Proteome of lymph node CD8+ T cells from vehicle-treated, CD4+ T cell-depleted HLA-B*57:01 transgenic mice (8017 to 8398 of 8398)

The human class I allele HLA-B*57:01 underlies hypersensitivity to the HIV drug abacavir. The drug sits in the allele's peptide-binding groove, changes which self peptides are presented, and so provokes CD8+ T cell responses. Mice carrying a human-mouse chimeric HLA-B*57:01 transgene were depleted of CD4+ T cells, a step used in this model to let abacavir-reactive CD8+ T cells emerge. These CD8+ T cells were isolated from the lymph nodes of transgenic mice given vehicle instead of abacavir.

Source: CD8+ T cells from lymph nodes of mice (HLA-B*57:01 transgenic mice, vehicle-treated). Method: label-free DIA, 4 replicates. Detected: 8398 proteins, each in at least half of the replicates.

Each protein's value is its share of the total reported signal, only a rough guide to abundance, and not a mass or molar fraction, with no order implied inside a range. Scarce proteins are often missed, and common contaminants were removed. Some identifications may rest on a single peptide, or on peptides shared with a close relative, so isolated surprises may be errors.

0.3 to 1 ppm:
- (Lyso)-N-acylphosphatidylethanolamine lipase (Abhd4)
- Uncharacterized aarF domain-containing protein kinase 2 (Adck2)
- Hydroxyacid-oxoacid transhydrogenase, mitochondrial (Adhfe1)
- Beta-2 adrenergic receptor (Adrb2)
- Centrosome-associated protein ALMS1 (Alms1)
- Aminomethyltransferase, mitochondrial (Amt)
- Ankyrin repeat domain-containing protein 26 (Ankrd26)
- Anoctamin-8 (Ano8)
- C->U-editing enzyme APOBEC-1 (Apobec1)
- Arylsulfatase G (Arsg)
- Asporin (Aspn)
- Single-strand DNA endonuclease ASTE1 (Aste1)
- Polycomb group protein ASXL1 (Asxl1)
- ATP synthase F(0) complex subunit k, mitochondrial (Atp5mk)
- Aurora kinase A (Aurka)
- Arginine vasopressin-induced protein 1 (Avpi1)
- Beta-1,4-galactosyltransferase 5 (B4galt5)
- BAI1-associated protein 3 (Baiap3)
- Class E basic helix-loop-helix protein 40 (Bhlhe40)
- Bone morphogenetic protein 7 (Bmp7/Bmp5)
- Transcription factor IIIB 50 kDa subunit (Brf2)
- BTB/POZ domain-containing protein 10 (Btbd10)
- BTB/POZ domain-containing protein 6 (Btbd6)
- F-box/WD repeat-containing protein 1A (Btrc)
- Mitotic checkpoint serine/threonine-protein kinase BUB1 beta (Bub1b)
- Voltage-dependent L-type calcium channel subunit beta-1 (Cacnb1)
- Caskin-2 (Caskin2)
- Coiled-coil domain-containing protein 66 (Ccdc66)
- C-C motif chemokine 9 (Ccl9)
- Immunoglobulin superfamily member 2 (Cd101)
- CD177 antigen (Cd177)
- T-cell antigen CD7 (Cd7)
- Cell adhesion molecule CEACAM1 (Ceacam1)
- Carboxylesterase 1F (Ces1f)
- Carbohydrate sulfotransferase 15 (Chst15)
- Carbohydrate sulfotransferase 2 (Chst2)
- Cytoskeleton-associated protein 2 (Ckap2)
- Creatine kinase U-type, mitochondrial (Ckmt1)
- H(+)/Cl(-) exchange transporter 5 (Clcn5)
- Dual specificity protein kinase CLK4 (Clk4)
- Circadian locomoter output cycles protein kaput (Clock)
- Cartilage-associated protein (Crtap)
- Cryptochrome-2 (Cry2)
- Interleukin-3 receptor class 2 subunit beta (Csf2rb2)
- Spliceosome-associated protein CWC15 homolog (Cwc15)
- Drebrin (Dbn1)
- 5' exonuclease Apollo (Dclre1b)
- Decorin (Dcn)
- DEP domain-containing mTOR-interacting protein (Deptor)
- Dedicator of cytokinesis protein 7 (Dock7)
- Dolichol kinase (Dolk)
- Denticleless protein homolog (Dtl)
- Transcription factor COE3 (Ebf3/Ebf1/Ebf4)
- Enoyl-CoA hydratase domain-containing protein 3, mitochondrial (Echdc3)
- EEIG family member 2 (Eeig2)
- EF-hand calcium-binding domain-containing protein 6 (Efcab6)
- DNA excision repair protein ERCC-8 (Ercc8)
- N-acetyltransferase ESCO2 (Esco2)
- Protein EVI2A (Evi2a)
- Exostosin-like 2 (Extl2)
- Protein FAM133B (Fam133b)
- Protein FAM78A (Fam78a)
- Fanconi anemia group F protein (Fancf)
- Immunoglobulin mu Fc receptor (Fcmr)
- FGGY carbohydrate kinase domain-containing protein (Fggy)
- Fidgetin-like protein 1 (Fignl1)
- Filamin-C (Flnc)
- FERM domain-containing protein 6 (Frmd6)
- N-acetyllactosaminide alpha-1,3-galactosyltransferase (Ggta1)
- RAB6-interacting golgin (Gorab)
- G patch domain-containing protein 2-like (Gpatch2l)
- G protein-coupled receptor associated sorting protein 3 (Gprasp3)
- Gamma-secretase-activating protein (Gsap)
- Hemogen (Hemgn)
- Insulin-like growth factor-binding protein 7 (Igfbp7)
- Interleukin-15 receptor subunit alpha (Il15ra)
- Inhibitor of growth protein 2 (Ing2)
- Phosphatidylinositol polyphosphate 5-phosphatase type IV (Inpp5e)
- Insulin receptor (Insr)
- Integrin alpha-IIb (Itga2b)
- Inter alpha-trypsin inhibitor, heavy chain 4 (Itih4)
- Josephin-2 (Josd2)
- Kalirin (Kalrn)
- KATNB1-like protein 1 (Katnbl1)
- Kelch repeat and BTB domain-containing protein 8 (Kbtbd8)
- Protein hinderin (Kiaa1328)
- Centrosomal protein kizuna (Kiz)
- Kelch-like protein 41 (Klhl41)
- Kremen protein 1 (Kremen1)
- Laminin subunit beta-1 (Lamb1)
- Leukocyte receptor cluster member 9 (Leng9)
- Protein Lines homolog 1 (Lins1)
- Leucine-rich repeats and immunoglobulin-like domains protein 2 (Lrig2)
- Volume-regulated anion channel subunit LRRC8B (Lrrc8b)
- Volume-regulated anion channel subunit LRRC8D (Lrrc8d)
- Leukotriene C4 synthase (Ltc4s)
- Microtubule-associated serine/threonine-protein kinase 2 (Mast2)
- Mucolipin-3 (Mcoln3)
- rRNA N(6)-adenosine-methyltransferase METTL5 (Mettl5)
- Beta-1,3-N-acetylglucosaminyltransferase manic fringe (Mfng)
- Major facilitator superfamily domain-containing protein 12 (Mfsd12)
- Mitochondrial dynamics protein MID49 (Mief2)
- Cyanocobalamin reductase / alkylcobalamin dealkylase (Mmachc)
- Neprilysin (Mme)
- Matrix metalloproteinase-25 (Mmp25)
- Phosphatidylinositol-3-phosphate phosphatase MTMR7 (Mtmr7)
- Myosin light chain 4 (Myl4)
- Unconventional myosin-Id (Myo1d)
- N-alpha-acetyltransferase 60 (Naa60)
- Neurofascin (Nfasc)
- Magnesium transporter NIPA2 (Nipa2)
- Normal mucosa of esophagus-specific gene 1 protein (Nmes1)
- Nuclear receptor-interacting protein 1 (Nrip1)
- tRNA (cytosine(34)-C(5))-methyltransferase, mitochondrial (Nsun3)
- Uridine diphosphate glucose pyrophosphatase NUDT22 (Nudt22)
- FMR1-interacting protein NUFIP1 (Nufip1)
- Numb-like protein (Numbl)
- Dehydrodolichyl diphosphate synthase complex subunit Nus1 (Nus1)
- 2-oxoglutarate and iron-dependent oxygenase domain-containing protein 2 (Ogfod2)
- Ig kappa chain V-V region MOPC 21 (P01634)
- Ig heavy chain V region 93G7 (P01746)
- Prolyl 3-hydroxylase 1 (P3h1)
- Phosphatidylethanolamine-binding protein 2 (Pbp2)
- Pecanex-like protein 3 (Pcnx3)
- PHD finger protein 11 (Phf11)
- PH domain leucine-rich repeat-containing protein phosphatase 2 (Phlpp2)
- PIN2/TERF1-interacting telomerase inhibitor 1 (Pinx1)
- Pleckstrin homology domain-containing family A member 3 (Plekha3)
- Procollagen-lysine,2-oxoglutarate 5-dioxygenase 1 (Plod1)
- Plexin domain-containing protein 2 (Plxdc2)
- Neurotrypsin (Prss12)
- Serine/threonine-protein kinase H1 (Pskh1)
- Proline-serine-threonine phosphatase-interacting protein 2 (Pstpip2)
- UPF0561 protein C2orf68 homolog (Q149G0)
- Uncharacterized protein C1orf198 homolog (Q8C3W1)
- Glutaredoxin-like protein C5orf63 homolog (Q9CWB7)
- Nicotinate-nucleotide pyrophosphorylase [carboxylating] (Qprt)
- Ras-related protein Rab-39A (Rab39a)
- DNA repair protein RAD52 homolog (Rad52)
- Probable RNA-binding protein 18 (Rbm18)
- E3 ubiquitin-protein ligase RNF216 (Rnf216)
- E3 ubiquitin-protein ligase RNFT1 (Rnft1)
- Reticulon-2 (Rtn2)
- Protein associated with UVRAG as autophagy enhancer (Rubcnl)
- Succinate dehydrogenase assembly factor 3, mitochondrial (Sdhaf3)
- Selenoprotein M (Selenom)
- Septin-4 (Septin4)
- SH3 domain-binding protein 5-like (Sh3bp5l)
- Signal-induced proliferation-associated 1-like protein 2 (Sipa1l2)
- SKA complex subunit 3 (Ska3)
- Ski-like protein (Skil)
- Solute carrier family 25 member 36 (Slc25a36)
- Nucleotide sugar transporter SLC35D2 (Slc35d2)
- Neutral amino acid transporter 9 (Slc38a9)
- Zinc transporter ZIP1 (Slc39a1)
- Zinc transporter ZIP9 (Slc39a9)
- Equilibrative nucleobase transporter 1 (Slc43a3)
- Sodium-driven chloride bicarbonate exchanger (Slc4a10)
- Sodium/calcium exchanger 1 (Slc8a1)
- Snurportin-1 (Snupn)
- Sorting nexin-16 (Snx16)
- Spermatogenesis-associated serine-rich protein 2 (Spats2)
- Kunitz-type protease inhibitor 2 (Spint2)
- Serine racemase (Srr)
- Sushi domain-containing protein 6 (Susd6)
- Protein TANC2 (Tanc2)
- Thromboxane A2 receptor (Tbxa2r)
- Transforming growth factor beta-1-induced transcript 1 protein (Tgfb1i1)
- Transforming growth factor beta receptor type 3 (Tgfbr3)
- Trans-Golgi network integral membrane protein 1 (Tgoln1)
- Tubulointerstitial nephritis antigen-like (Tinagl1)
- Protein TMED8 (Tmed8)
- Transmembrane protein 248 (Tmem248)
- Transmembrane protein 50B (Tmem50b)
- Transmembrane protein 62 (Tmem62)
- Tumor necrosis factor receptor superfamily member 8 (Tnfrsf8)
- Tumor necrosis factor ligand superfamily member 11 (Tnfsf11)
- Protein Tob2 (Tob2)
- Trafficking kinesin-binding protein 1 (Trak1)
- E3 ubiquitin-protein ligase Trim36 (Trim36)
- Tubulin beta-1 chain (Tubb1)
- Tubulin epsilon chain (Tube1)
- Ubiquitin-conjugating enzyme E2 Q2 (Ube2q2)
- UBX domain-containing protein 2A (Ubxn2a)
- Undifferentiated embryonic cell transcription factor 1 (Utf1)
- Vezatin (Vezt)
- Vitronectin (Vtn)
- WD repeat-containing protein 19 (Wdr19)
- WD repeat-containing protein 62 (Wdr62)
- DNA repair protein XRCC3 (Xrcc3)
- Protein yippee-like 3 (Ypel3)
- Palmitoyltransferase ZDHHC2 (Zdhhc2)
- Zinc finger FYVE domain-containing protein 21 (Zfyve21)
- Zinc finger protein 784 (Znf784)
- DNA annealing helicase and endonuclease ZRANB3 (Zranb3)
- U2 small nuclear ribonucleoprotein auxiliary factor 35 kDa subunit-related protein 2-like (Zrsr2-ps1)
- Zinc finger and SCAN domain-containing protein 12 (Zscan12)

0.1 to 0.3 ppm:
- Disintegrin and metalloproteinase domain-containing protein 8 (Adam8)
- Arf-GAP with dual PH domain-containing protein 2 (Adap2)
- Alkaline phosphatase, tissue-nonspecific isozyme (Alpl)
- Nuclear protein AMMECR1 (Ammecr1)
- Ankyrin repeat domain-containing protein 40 (Ankrd40)
- Ankyrin repeat and SAM domain-containing protein 3 (Anks3)
- ADP-ribosylation factor 3 (Arf3)
- Arginase-1 (Arg1)
- Sodium/potassium-transporting ATPase subunit alpha-3 (Atp1a3)
- Attractin (Atrn)
- Protein aurora borealis (Bora)
- Complement C1s-1 subcomponent (C1s1)
- Peripheral plasma membrane protein CASK (Cask)
- Coiled-coil domain-containing protein 125 (Ccdc125)
- Coiled-coil domain-containing protein 167 (Ccdc167)
- Dual specificity protein phosphatase CDC14A (Cdc14a)
- CDC42 small effector protein 1 (Cdc42se1)
- Inactive glycosyltransferase 25 family member 3 (Cercam)
- Cytoskeleton-associated protein 2-like (Ckap2l)
- Calcium-activated chloride channel regulator 3A-1 (Clca3a1)
- H(+)/Cl(-) exchange transporter 6 (Clcn6)
- Protein CLN8 (Cln8)
- Collagen alpha-6(VI) chain (Col6a6)
- Cytoplasmic polyadenylation element-binding protein 4 (Cpeb4)
- DNA-directed RNA polymerase III subunit RPC9 (Crcp)
- CREB/ATF bZIP transcription factor (Crebzf)
- Macrophage colony-stimulating factor 1 (Csf1)
- Cathepsin F (Ctsf)
- C-X-C chemokine receptor type 6 (Cxcr6)
- Cytochrome P450 1B1 (Cyp1b1)
- Cytochrome P450 2F2 (Cyp2f2)
- DNA damage-inducible transcript 4 protein (Ddit4)
- Dynein axonemal light chain 4 (Dnal4)
- Deoxyribonuclease gamma (Dnase1l3)
- E3 ubiquitin-protein ligase DZIP3 (Dzip3)
- Enoyl-CoA hydratase domain-containing protein 2, mitochondrial (Echdc2)
- Extracellular matrix protein 1 (Ecm1)
- Protein ECT2 (Ect2)
- ER degradation-enhancing alpha-mannosidase-like protein 2 (Edem2)
- Bifunctional epoxide hydrolase 2 (Ephx2)
- Protein Noxp20 (Fam114a1)
- Peptidyl-prolyl cis-trans isomerase FKBP7 (Fkbp7)
- FLYWCH family member 2 (Flywch2)
- Polypeptide N-acetylgalactosaminyltransferase 3 (Galnt3)
- GDNF family receptor alpha-2 (Gfra2)
- G-protein-signaling modulator 2 (Gpsm2)
- Factor VII-activating protease (Habp2)
- HIG1 domain family member 2A (Higd2a)
- Homer protein homolog 3 (Homer3)
- BLOC-3 complex member HPS4 (Hps4)
- Serine protease HTRA1 (Htra1)
- Interferon-induced transmembrane protein 10 (Ifitm10)
- Immunoglobulin superfamily member 6 (Igsf6)
- Indolethylamine N-methyltransferase (Inmt)
- Insulin receptor-related protein (Insrr)
- Integrin beta-4 (Itgb4)
- BTB/POZ domain-containing adapter for CUL3-mediated RhoA degradation protein 1 (Kctd13)
- Kinesin-like protein KIFC3 (Kifc3)
- Kelch-like protein 12 (Klhl12)
- Outer kinetochore KNL1 complex subunit KNL1 (Knl1)
- Lysophosphatidic acid receptor 5 (Lpar5)
- Latent-transforming growth factor beta-binding protein 2 (Ltbp2)
- Protein LTO1 homolog (Lto1)
- Mitogen-activated protein kinase 10 (Mapk10)
- RNA-binding protein MEX3D (Mex3d)
- Microfibrillar-associated protein 2 (Mfap2)
- Microfibril-associated glycoprotein 3 (Mfap3)
- Malignant fibrous histiocytoma-amplified sequence 1 homolog (Mfhas1)
- Mis18-binding protein 1 (Mis18bp1)
- Matrix metalloproteinase-9 (Mmp9)
- Membrane-spanning 4-domains subfamily A member 6C (Ms4a6c)
- Metallothionein-2 (Mt2)
- Bifunctional methylenetetrahydrofolate dehydrogenase/cyclohydrolase 2, mitochondrial (Mthfd2l)
- Endonuclease 8-like 3 (Neil3)
- m7GpppN-mRNA hydrolase NUDT17 (Nudt17)
- Kinetochore protein Nuf2 (Nuf2)
- Obscurin (Obscn)
- Optineurin (Optn)
- tRNA N6-adenosine threonylcarbamoyltransferase, mitochondrial (Osgepl1)
- Ig heavy chain V region MOPC 47A (P01786)
- Ig heavy chain V region MOPC 141 (P01819)
- PAXIP1-associated glutamate-rich protein 1A (Pagr1a)
- Serine/threonine-protein kinase PAK 6 (Pak6)
- Programmed cell death 1 ligand 2 (Pdcd1lg2)
- cGMP-specific 3',5'-cyclic phosphodiesterase (Pde5a)
- Protein PET100 homolog, mitochondrial (Pet100)
- Peroxisome biogenesis factor 2 (Pex2)
- Platelet-activating factor acetylhydrolase (Pla2g7)
- Urokinase-type plasminogen activator (Plau)
- Pleckstrin homology domain-containing family B member 2 (Plekhb2)
- Placenta-expressed transcript 1 protein (Plet1)
- Perilipin-2 (Plin2)
- Plasmalemma vesicle-associated protein (Plvap)
- Protein phosphatase 1L (Ppm1l)
- Protein phosphatase 1 regulatory subunit 15B (Ppp1r15b)
- Prostaglandin E2 receptor EP2 subtype (Ptger2)
- Rab11 family-interacting protein 2 (Rab11fip2)
- Ras-related protein Rab-39B (Rab39b)
- Ras association domain-containing protein 7 (Rassf7)
- RB-associated KRAB zinc finger protein (Rbak)
- RNA-binding protein 47 (Rbm47)
- RELT-like protein 1 (Rell1)
- Beta-1,3-N-acetylglucosaminyltransferase radical fringe (Rfng)
- Rhomboid domain-containing protein 2 (Rhbdd2)
- X-linked retinitis pigmentosa GTPase regulator-interacting protein 1 (Rpgrip1)
- Sphingosine 1-phosphate receptor 2 (S1pr2)
- Sal-like protein 2 (Sall2)
- Vesicle-trafficking protein SEC22c (Sec22c)
- Histone-lysine N-methyltransferase SETMAR (Setmar)
- SH2B adapter protein 3 (Sh2b3)
- SH3 domain-binding protein 5 (Sh3bp5)
- Endophilin-A3 (Sh3gl3)
- Sodium-dependent phosphate transport protein 2A (Slc34a1)
- Y+L amino acid transporter 1 (Slc7a7)
- Solute carrier organic anion transporter family member 2B1 (Slco2b1)
- Sorting nexin-8 (Snx8)
- Spectrin alpha chain, erythrocytic 1 (Spta1)
- Synaptotagmin-like protein 4 (Sytl4)
- Transgelin (Tagln)
- TBC1 domain family member 8 (Tbc1d8)
- Methylcytosine dioxygenase TET2 (Tet2)
- T-cell immunoglobulin and mucin domain-containing protein 4 (Timd4)
- Toll-like receptor 12 (Tlr12)
- Thioredoxin-related transmembrane protein 1 (Tmx1)
- Poly [ADP-ribose] polymerase tankyrase-2 (Tnks2)
- E3 ubiquitin-protein ligase TRIM37 (Trim37)
- Teashirt homolog 1 (Tshz1)
- Tetraspanin-2 (Tspan2)
- Tetraspanin-7 (Tspan7)
- Thioredoxin domain-containing protein 16 (Txndc16)
- Uridine phosphorylase 1 (Upp1)
- Uronyl 2-sulfotransferase (Ust)
- V-set and immunoglobulin domain-containing protein 10 (Vsig10)
- WD repeat and FYVE domain-containing protein 1 (Wdfy1)
- Wee1-like protein kinase (Wee1)
- Endoplasmic reticulum membrane adapter protein XK (Xk)
- Zinc finger and BTB domain-containing protein 48 (Zbtb48)
- Palmitoyltransferase ZDHHC9 (Zdhhc9)
- Zinc finger protein 11 (Zfp11)
- Zinc finger protein 58 (Zfp58)
- Zinc finger protein 271 (Znf271)
- Zinc finger protein 329 (Znf329)
- Zinc finger protein 367 (Znf367)
- Zinc finger protein 426 (Znf426)
- Zinc finger and SCAN domain-containing protein 20 (Zscan20)

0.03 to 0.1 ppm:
- 4-aminobutyrate aminotransferase, mitochondrial (Abat)
- DNA oxidative demethylase ALKBH2 (Alkbh2)
- Calcium/calmodulin-dependent protein kinase type 1 (Camk1)
- Cadherin-1 (Cdh1)
- Tumor suppressor ARF (Cdkn2a)
- Cbp/p300-interacting transactivator 2 (Cited2)
- C-type lectin domain family 7 member A (Clec7a)
- Transmembrane reductase CYB561D2 (Cyb561d2)
- Cytoplasmic dynein 2 intermediate chain 2 (Dync2i2)
- Ectonucleoside triphosphate diphosphohydrolase 2 (Entpd2)
- Epsin-2 (Epn2)
- DNA excision repair protein ERCC-6-like 2 (Ercc6l2)
- Inositol hexakisphosphate kinase 2 (Ip6k2)
- DNA ligase 4 (Lig4)
- Transcription factor Maf (Maf)
- Microfibril-associated glycoprotein 4 (Mfap4)
- Major histocompatibility complex class I-related protein 1 (Mr1)
- Alpha/beta-tubulin-N-acetyltransferase 9 (Nat9)
- NAD(P)H dehydrogenase [quinone] 1 (Nqo1)
- Ig heavy chain V-III region HPC76 (P01804)
- Phytanoyl-CoA dioxygenase domain-containing protein 1 (Phyhd1)
- Protein O-mannosyl-transferase 2 (Pomt2)
- Protein phosphatase 1 regulatory subunit 12B (Ppp1r12b)
- Rhomboid-related protein 4 (Rhbdd1)
- Selenoprotein P (Selenop)
- Lysosomal proton-coupled steroid conjugate and bile acid symporter SLC46A3 (Slc46a3)
- Proto-oncogene tyrosine-protein kinase Src (Src)
- SRSF protein kinase 3 (Srpk3)
- Calcium-responsive transactivator (Ss18l1)
- Thyrotroph embryonic factor (Tef)
- Transmembrane protein 163 (Tmem163)
- Tumor necrosis factor receptor superfamily member 13B (Tnfrsf13b)
- Mitochondrial brown fat uncoupling protein 1 (Ucp1)
- Tyrosine-protein kinase Yes (Yes1)
- Zinc finger protein 182 (Znf182)
- Uncharacterized protein ZSWIM9 (Zswim9)

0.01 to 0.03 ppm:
- Alkaline ceramidase 3 (Acer3)
- Cyclin-dependent kinase 4 inhibitor D (Cdkn2d)
- Nuclear receptor subfamily 4 group A member 1 (Nr4a1)
- Guanine nucleotide exchange factor for Rab-3A (Rab3il1)